== C4B63_7g428 (Uncharacterized protein) in Trypanosoma cruzi ==

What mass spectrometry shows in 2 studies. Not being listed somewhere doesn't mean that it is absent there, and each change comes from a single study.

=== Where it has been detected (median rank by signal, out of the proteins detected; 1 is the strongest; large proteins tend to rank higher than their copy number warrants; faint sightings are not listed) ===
• trypomastigotes | rank 1600 of 2300 (1 study)
• cultured cells (Trypanosoma cruzi with Rattus norvegicus) | rank 1900 of 3100 (1 study)
• cultured cells | rank 2200 of 3200 (1 study)

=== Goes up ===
• metacyclic trypomastigotes vs epimastigotes [Trypanosoma cruzi Sylvio X10 metacyclic trypomastigotes purified from culture vs Trypanosoma cruzi Sylvio X10 epimastigotes from axenic culture]: 3.2-fold (n=4)
• cell-derived trypomastigotes vs epimastigotes [Trypanosoma cruzi Sylvio X10 cell culture-derived trypomastigotes from infected H9-C2 cardiomyocyte cultures vs Trypanosoma cruzi Sylvio X10 epimastigotes from axenic culture]: 2.9-fold (n=4)